## Arabidopsis thaliana At4g08960 (Serine/threonine-protein phosphatase 2A activator) [AT4G08960]

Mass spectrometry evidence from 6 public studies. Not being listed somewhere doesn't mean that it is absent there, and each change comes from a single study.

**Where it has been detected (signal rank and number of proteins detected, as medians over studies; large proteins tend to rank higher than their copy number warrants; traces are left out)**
seed | #2600 of 7800 (1 study)
root | #3200 of 7100 (2 studies, 2400 to 4100)
shoot | #3300 of 6100 (2 studies, 3300 to 3400)
whole plant | #4600 of 7700 (2 studies, 2700 to 6500)